# GNA11 (G protein subunit alpha 11), Chlorocebus sabaeus [A0A0D9RFQ6]

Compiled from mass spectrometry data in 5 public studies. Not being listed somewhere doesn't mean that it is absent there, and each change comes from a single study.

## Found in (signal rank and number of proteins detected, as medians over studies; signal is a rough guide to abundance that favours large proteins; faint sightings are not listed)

  COS-7 cells [#780 of 7900 (1 study)]
  Vero E6 cells [#1100 of 5100 (2 studies, 930 to 1200)]
  Vero E6 cells (Chlorocebus sabaeus with Severe acute respiratory syndrome coronavirus 2) [#1400 of 4300 (4 studies, 1000 to 2600)]